== Octadecenedioic acid ==

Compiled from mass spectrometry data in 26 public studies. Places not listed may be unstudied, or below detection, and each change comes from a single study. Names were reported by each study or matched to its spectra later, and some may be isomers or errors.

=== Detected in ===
* blood plasma (Homo sapiens); 8 studies
* blood serum (Homo sapiens); 3 studies
* skeletal muscle (Bos taurus); 2 studies
* blood plasma (Mus musculus); 2 studies
* blood serum (Mus musculus); 2 studies
* cecal contents (Mus musculus); 2 studies
* right ventricle (Rattus norvegicus); 2 studies
* MDCK cells (Canis lupus familiaris); 1 study
* edible part (Capsicum annuum); 1 study
* edible part (Glycine max); 1 study
* blood serum (Homo sapiens with Plasmodium falciparum); 1 study
* feces (Mus musculus); 1 study
* cecum (Mus musculus with Escherichia coli); 1 study
* cecum (Mus musculus); 1 study
* heart (Mus musculus); 1 study
* colon mucosa (Mus musculus); 1 study
* stomach contents (Mus musculus); 1 study
* proximal small intestine contents (Mus musculus); 1 study
* mid small intestine contents (Mus musculus); 1 study
* distal small intestine contents (Mus musculus); 1 study
* colon contents (Mus musculus); 1 study
* edible part (Musa acuminata); 1 study
* edible part (Olea europaea); 1 study
* edible part (Phaseolus vulgaris); 1 study
* blood plasma (Rattus norvegicus); 1 study
* edible part (Zea mays); 1 study
* feces (microbial community with Homo sapiens); 1 study

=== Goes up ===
* STZ plus high-fat diet (STAM) vs control at 4 weeks of age, in serum of male C57BL/6 STAM-model mice at 4 weeks of age: 2.1x (n=5)

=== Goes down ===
* amoxicillin vs vehicle, in luminal contents of the cecum of C57BL/6 mice: 19x (n=6)
* amoxicillin vs vehicle, in luminal contents of the colon of C57BL/6 mice: 5.3x (n=5)
* amoxicillin vs vehicle, in luminal contents of the distal small intestine of C57BL/6 mice: 2.2x (n=6)
* amoxicillin vs vehicle, in luminal contents of the stomach of C57BL/6 mice: 3.5x (n=6)